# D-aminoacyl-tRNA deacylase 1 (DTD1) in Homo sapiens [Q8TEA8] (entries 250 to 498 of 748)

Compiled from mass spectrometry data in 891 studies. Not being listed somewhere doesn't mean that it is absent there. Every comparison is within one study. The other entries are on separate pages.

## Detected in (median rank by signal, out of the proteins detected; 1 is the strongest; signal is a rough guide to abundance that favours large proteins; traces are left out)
- thyroid gland  #1900 of 4100 (2 studies, 1900 to 2000)
- BLM cells  #2700 of 7700 (1 study)
- SNU-387 cells  #2400 of 6300 (2 studies, 2000 to 2800)
- bronchoalveolar lavage fluid  #1300 of 2000 (1 study)
- alveolar type 2 epithelial cells  #1500 of 2600 (1 study)
- SK-BR-3 cells  #2300 of 5600 (3 studies, 1400 to 3600)
- thyroid  #1300 of 1900 (1 study)
- Kasumi-1 cells  #2000 of 4500 (3 studies, 1100 to 2700)
- lung endothelial cells  #2800 of 8500 (1 study)
- CD8+ T cell clones  #1600 of 2800 (1 study)
- AML cells  #2500 of 6600 (1 study)
- MDA-MB-435 cells  #1400 of 2000 (1 study)
- BT-474 cells  #2400 of 6100 (3 studies, 1600 to 3100)
- hESC-derived organoids  #2600 of 7200 (1 study)
- glioblastoma cells  #2500 of 6400 (5 studies, 1500 to 4200)
- C3A cells  #1800 of 3400 (1 study)
- U251 cells  #2500 of 6600 (2 studies, 2300 to 2700)
- Ishikawa cells  #2300 of 5400 (2 studies, 1500 to 3000)
- pancreatic stellate cells  #1600 of 2800 (2 studies, 850 to 2400)
- KGN cells  #2000 of 4200 (2 studies, 1900 to 2100)
- iPSC-derived podocytes  #1800 of 3400 (1 study)
- stem cell-derived cerebral organoids  #2300 of 5600 (1 study)
- PNT1A cells  #2300 of 5300 (1 study)
- synovial fibroblasts  #2000 of 4100 (2 studies, 1300 to 2600)
- CD8+ T cells  #1400 of 2100 (1 study)
- left ventricle myocardium  #1700 of 2800 (1 study)
- MV4-11 cells  #2400 of 6000 (5 studies, 1700 to 3900)
- BxPC-3 cells  #1800 of 3400 (2 studies)
- high-grade glioma  #2100 of 4600 (1 study)
- MAST109 cells  #2900 of 8700 (1 study)
- SK-N-BE(2) cells (Homo sapiens with Human alphaherpesvirus 3)  #2300 of 5600 (1 study)
- pancreatic islets  #2100 of 4700 (3 studies, 2000 to 2500)
- differentiated neural progenitor cells  #2400 of 5900 (1 study)
- U2OS cells  #2400 of 5900 (14 studies, middle half 2100 to 2900)
- trigeminal ganglion  #1500 of 2300 (1 study)
- ECRF24 cells  #1800 of 3300 (1 study)
- podocytes  #1700 of 2900 (1 study)
- LNCaP cells  #2500 of 6300 (4 studies, 1100 to 3500)
- HBEC3-KT cells  #2100 of 4600 (1 study)
- Expi293F cells  #1800 of 3400 (1 study)
- soleus muscle  #1900 of 3600 (1 study)
- SQ20B cells  #1800 of 3200 (1 study)
- myoblasts (Homo sapiens with Zika virus)  #1800 of 3300 (1 study)
- HCT-15 cells  #2400 of 5900 (2 studies, 1800 to 3100)
- EGI-1 cells  #2400 of 5800 (1 study)
- gastric cancer cell lines  #2800 of 7500 (1 study)
- MDA-MB-415 cells  #2000 of 4000 (1 study)
- bone marrow stromal stem cells  #1900 of 3700 (1 study)
- cardiac endothelial cells  #2900 of 8400 (1 study)
- IMR-32 cells  #1800 of 3200 (1 study)
- microglia  #2700 of 7200 (1 study)
- skeletal muscle myotubes  #1900 of 3600 (1 study)
- exocrine pancreas parenchyma  #1600 of 2500 (1 study)
- DLD-1 cells  #2400 of 5600 (6 studies, 1700 to 3100)
- coronary artery smooth muscle cells  #1900 of 3600 (2 studies, 1800 to 2100)
- JJN-3 cells  #3000 of 8400 (1 study)
- iPSC-derived retinal pigment epithelium  #2800 of 7600 (1 study)
- OVCAR-3 cells  #3000 of 8700 (2 studies, 1600 to 4400)
- SK-MEL-28 cells  #3400 of 11000 (1 study)
- aortic endothelial cells  #2500 of 6100 (2 studies, 2500 to 2600)
- HPAF-II cells  #2300 of 4900 (1 study)
- myoblasts  #1900 of 3400 (1 study)
- blood outgrowth endothelial cells  #3000 of 8300 (1 study)
- monocyte-derived mature dendritic cells (Homo sapiens with Human alphaherpesvirus 1)  #2000 of 3900 (1 study)
- thoracic aorta  #2700 of 6800 (1 study)
- prostate tumor orthograft (Homo sapiens with Mus musculus)  #1800 of 3000 (1 study)
- leukemic stem/progenitor cells  #2900 of 7800 (1 study)
- brain microvascular endothelial cells  #2300 of 4900 (5 studies, 1900 to 2500)
- SF188 cells  #1700 of 2800 (1 study)
- H460 cells  #2700 of 6500 (1 study)
- cultured adipocytes  #2600 of 6000 (1 study)
- hepatic stellate cells  #2700 of 6400 (1 study)
- ARPE-19 cells  #2700 of 6600 (2 studies, 2400 to 3000)
- OECM-1 cells  #2700 of 6700 (1 study)
- CD4+ CAR-T cells  #2400 of 5100 (1 study)
- chronic lymphocytic leukemia cells  #2100 of 3800 (3 studies, 1400 to 2100)
- pancreas  #2600 of 6300 (2 studies, 2500 to 2800)
- U937 cells  #2500 of 5800 (5 studies, 1300 to 2900)
- LS180 cells  #3500 of 11000 (1 study)
- K562 cells  #2800 of 6900 (15 studies, middle half 2300 to 3500)
- ovary  #2000 of 3600 (2 studies, 1500 to 2500)
- HK-2 cells  #2300 of 4600 (2 studies, 2200 to 2300)
- OE33 cells  #2500 of 5500 (1 study)
- HK-2 cells (Homo sapiens with Severe acute respiratory syndrome coronavirus 2)  #2200 of 4300 (1 study)
- H441 cells  #3000 of 7700 (2 studies, 1900 to 4000)
- OCI-AML2 cells  #2200 of 4400 (2 studies, 1100 to 3400)
- pancreatic duct-like organoids  #2200 of 4200 (1 study)
- honeycomb cyst airway  #2000 of 3500 (1 study)
- keratinocytes  #2100 of 4000 (5 studies, 1200 to 3200)
- HFFF-TERT fibroblasts  #2800 of 6900 (2 studies, 2100 to 3500)
- Burkitt lymphoma tumor  #2400 of 4900 (1 study)
- cultured cancer cells  #3100 of 8300 (1 study)
- SK-N-BE(2) cells  #2700 of 6600 (2 studies, 2300 to 3200)
- aortic valve  #2100 of 3800 (1 study)
- neural stem cell spheroids  #1700 of 2600 (1 study)
- HUVEC  #2700 of 6500 (5 studies, 1400 to 3200)
- olfactory neuroepithelial cells  #1800 of 2900 (1 study)
- iPSC-derived neural cells  #3100 of 8300 (1 study)
- intermediate monocytes  #2200 of 4100 (1 study)
- colorectal tumor  #3100 of 8000 (2 studies, 2500 to 3600)
- EBC-1 cells  #2900 of 7100 (1 study)
- low-grade serous ovarian carcinoma cell lines  #2500 of 5500 (1 study)
- HT-29 cells  #3000 of 7500 (5 studies, 2300 to 4300)
- jejunal enteroids  #2800 of 6700 (1 study)
- HPNE cells  #2400 of 4900 (1 study)
- OMM2.3 cells  #2000 of 3300 (1 study)
- ovarian tumor  #2900 of 7300 (3 studies, 2300 to 4000)
- BT-549 cells  #2900 of 7200 (2 studies, 2800 to 3000)
- skeletal muscle  #2300 of 4400 (4 studies, 1500 to 2900)
- U1 cells (Homo sapiens with Human immunodeficiency virus 1)  #2800 of 6400 (1 study)
- ovarian clear cell carcinoma cells  #2700 of 6100 (1 study)
- breast tumor  #2800 of 6700 (1 study)
- HFFF-TERT fibroblasts (Homo sapiens with human cytomegalovirus)  #2700 of 5800 (1 study)
- OKF6/TERT1 cells  #2200 of 4100 (1 study)
- AsPC-1 cells  #2600 of 5300 (2 studies, 1800 to 3300)
- OMM2.5 cells  #2000 of 3400 (1 study)
- SW1990 cells  #3000 of 7000 (1 study)
- MM1 cells  #2800 of 6400 (4 studies, 2700 to 3800)
- pheochromocytoma cells  #2200 of 3600 (1 study)
- iPSC-derived myoblasts  #2700 of 5700 (1 study)
- HCT116 cells  #2700 of 5900 (26 studies, middle half 2200 to 3100)
- HFFF-TERT fibroblasts (Homo sapiens with Vaccinia virus)  #3000 of 6900 (2 studies, 2300 to 3700)
- testis  #2700 of 5700 (1 study)
- monocyte-derived mature dendritic cells  #2200 of 3900 (1 study)
- SET-2 cells  #2800 of 5900 (1 study)
- anterior lens capsule  #2700 of 5500 (1 study)
- UPMM2 cells  #2000 of 3000 (1 study)
- monocyte-derived mature dendritic cells (Homo sapiens with Human alphaherpesvirus 2)  #2200 of 3900 (1 study)
- colon organoids  #3100 of 7500 (1 study)
- NCI-H929 cells  #3300 of 8500 (1 study)
- NB4 cells  #2800 of 6000 (1 study)
- KM12 cells  #2700 of 5500 (2 studies, 1900 to 3500)
- skin tumor  #2900 of 6500 (1 study)
- organotypic epidermis  #3000 of 6700 (1 study)
- liver spheroids  #2800 of 5900 (1 study)
- hematopoietic stem cells  #2200 of 3500 (1 study)
- Capan-2 cells  #2600 of 4900 (1 study)
- Huh7 cells  #3200 of 7500 (8 studies, middle half 2400 to 3600)
- MRC-5 cells (Homo sapiens with Simian adenovirus Y25 with Severe acute respiratory syndrome coronavirus 2)  #2800 of 5900 (1 study)
- motor cortex  #2000 of 3000 (1 study)
- Caco-2 cells  #2700 of 5200 (5 studies, 1200 to 3100)
- HLE-B3 cells  #2500 of 4600 (1 study)
- COR-L24 cells  #3400 of 8500 (1 study)
- SIG-M5 cells  #2800 of 5800 (1 study)
- CHME3 cells  #2300 of 3800 (1 study)
- ACHN cells  #2200 of 3400 (1 study)
- MRC-5 cells  #2900 of 5900 (1 study)
- coronary artery endothelial cells  #2600 of 4800 (1 study)
- Huh7 cells (Homo sapiens with Severe acute respiratory syndrome coronavirus 2)  #2900 of 5900 (2 studies, 2100 to 3700)
- UPMM3 cells  #2100 of 3200 (1 study)
- lung  #3500 of 8800 (3 studies, 3200 to 5100)
- Ramos cells  #3100 of 6600 (3 studies, 2000 to 4000)
- mammary xenograft tumor (Homo sapiens with Mus musculus)  #3400 of 8100 (1 study)
- ERα-CALUX cells  #2600 of 4700 (1 study)
- fibroblasts (Homo sapiens with Murine respirovirus)  #3200 of 7300 (1 study)
- colorectal adenoma  #3000 of 6300 (2 studies, 2300 to 3700)
- 92-1 cells  #2100 of 2900 (1 study)
- IMR-90 cells  #3300 of 7500 (1 study)
- imBMEP-A cells  #2300 of 3500 (1 study)
- TEX cells  #3100 of 6800 (1 study)
- MDA-MB-468 cells  #3100 of 6700 (3 studies, 3100 to 3300)
- VCaP cells  #3000 of 6300 (2 studies)
- SUM159PT cells  #2900 of 5600 (4 studies, 1500 to 3000)
- prostate cancer cells  #3500 of 8400 (2 studies, 2600 to 4400)
- tonsil  #2700 of 5000 (1 study)
- lung tumor  #3200 of 6800 (2 studies, 2100 to 4300)
- temporal cortex  #2800 of 5300 (1 study)
- KG-1a cells  #3000 of 6000 (1 study)
- HSMM-C3 cells  #2500 of 4100 (1 study)
- C-28/I2 cells  #2400 of 3800 (1 study)
- olfactory mucosa  #2200 of 3300 (1 study)
- T47D cells  #3000 of 5700 (4 studies, 2200 to 3200)
- AC16 cells (Homo sapiens with Severe acute respiratory syndrome coronavirus 2)  #2600 of 4400 (1 study)
- skin  #2700 of 5000 (4 studies, 180 to 3100)
- Caki-1 cells  #2300 of 3400 (1 study)
- HEK293 Flp-In cells  #3600 of 8400 (1 study)
- valve interstitial cells  #3400 of 7600 (1 study)
- 293T cells (Homo sapiens with Severe acute respiratory syndrome coronavirus 2)  #3400 of 7600 (1 study)
- KM12SM cells  #3200 of 6700 (1 study)
- left ventricle  #3100 of 6200 (3 studies, 2000 to 4400)
- SNU-C5 cells (Homo sapiens with Escherichia coli)  #3700 of 9100 (1 study)
- HepAD38 cells  #2600 of 4400 (1 study)
- MCF7 and T47D cells  #3400 of 7400 (1 study)
- cancer cell lines  #3300 of 6900 (2 studies, 2700 to 3800)
- JSQ-3 cells  #2200 of 3300 (1 study)
- ABC-1 cells  #2300 of 3300 (1 study)
- TT cells  #3500 of 8100 (1 study)
- heart  #2600 of 4300 (2 studies, 2300 to 2900)
- 293T cells  #3400 of 7600 (1 study)
- A-498 cells  #2900 of 5300 (2 studies, 2100 to 3600)
- Flp-In 293 cells  #3500 of 7700 (1 study)
- neutrophils  #2800 of 5000 (1 study)
- HL-60 cells  #3000 of 5600 (2 studies, 2700 to 3300)
- mesenchymal stem cells  #3300 of 6800 (3 studies, 2000 to 4000)
- mature monocyte-derived dendritic cells (Homo sapiens with human herpesvirus 1)  #2500 of 3800 (1 study)
- Ewing sarcoma cells  #3400 of 7300 (1 study)
- U-87 MG cells  #3600 of 7900 (2 studies, 3100 to 4100)
- CD8+ CAR-T cells  #3200 of 6400 (1 study)
- KBM-7 cells  #3500 of 7500 (1 study)
- BeWo b30 cells  #2500 of 4000 (1 study)
- HFF-1 cells  #3000 of 5400 (3 studies, 1000 to 3600)
- esophagus  #2400 of 3400 (1 study)
- SNU-C5 cells  #3600 of 8000 (1 study)
- mature monocyte-derived dendritic cells (Homo sapiens with human herpesvirus 2)  #2500 of 3800 (1 study)
- SD-1 cells  #3100 of 5700 (1 study)
- bone marrow mesenchymal stem cells  #3000 of 5500 (2 studies, 1700 to 4300)
- pluripotent stem cells  #3100 of 5600 (1 study)
- KM12C cells  #3300 of 6800 (1 study)
- monocyte-derived macrophages  #3100 of 5800 (2 studies, 2800 to 3400)
- HPAC cells  #3200 of 6100 (1 study)
- SK-N-SH cells (Homo sapiens with Severe acute respiratory syndrome coronavirus 2)  #2800 of 4600 (1 study)
- endothelial cells  #2700 of 4300 (1 study)
- diffuse intrinsic pontine glioma cells  #2500 of 3800 (1 study)
- AGS cells  #3300 of 6500 (2 studies, 2900 to 3600)
- iPSC-derived cardiomyocytes  #3800 of 8500 (2 studies, 3300 to 4200)
- SCC13 cells  #2700 of 4400 (1 study)
- AMO-1 cells  #3000 of 5300 (1 study)
- intestinal organoid monolayers (Homo sapiens with microbial community)  #3300 of 6300 (1 study)
- SaOS-2 cells  #3100 of 5400 (2 studies, 1900 to 4200)
- iPSC-derived microglia  #3400 of 6700 (2 studies, 2800 to 4100)
- HEL cells  #3100 of 5500 (1 study)
- embryoid bodies  #3600 of 7200 (1 study)
- mature monocyte-derived dendritic cells  #2600 of 3800 (1 study)
- tumor  #3300 of 6200 (1 study)
- oral squamous cell carcinoma  #2900 of 4600 (1 study)
- urothelial cells  #3700 of 7500 (1 study)
- tumor pericytes  #3200 of 5600 (1 study)
- KG-1 cells  #3300 of 6000 (1 study)
- pancreatic tumor  #3900 of 8200 (2 studies, 3300 to 4400)
- THP-1 macrophages  #3400 of 6300 (2 studies, 3200 to 3600)
- CD4+ T cells  #3800 of 7700 (2 studies, 3500 to 4100)
- LM3 cells  #3100 of 5300 (1 study)
- BJ-5ta cells  #3500 of 6400 (1 study)
- Caco-2 cells (Homo sapiens with Severe acute respiratory syndrome coronavirus 2)  #3000 of 4900 (3 studies, 2400 to 3000)
- NCI-H2030 cells  #3400 of 6200 (1 study)
- transplanted colon organoids  #3000 of 4700 (1 study)
- patient-derived tumoroids  #3500 of 6600 (1 study)
- HFFF-TERT fibroblasts (Homo sapiens with Human betaherpesvirus 5)  #3800 of 7800 (1 study)
- bladder cancer cell lines  #3000 of 4900 (1 study)
- endothelial colony forming cells  #4000 of 8300 (1 study)
- urothelial cells (Homo sapiens with BK polyomavirus)  #3800 of 7500 (1 study)
- NCI-H292 cells  #3400 of 6000 (1 study)
- SCaBER cells  #3200 of 5400 (1 study)
- placenta barrier model  #3700 of 7000 (1 study)
- cancer-associated fibroblasts  #3500 of 6400 (1 study)
- kidney cortex  #3500 of 6200 (1 study)
- primary hepatocytes  #3200 of 5400 (2 studies, 3100 to 3400)
- Huh7 cells (Homo sapiens with SARS coronavirus)  #3500 of 6500 (1 study)
- Jurkat cells  #3800 of 7500 (7 studies, 2100 to 4000)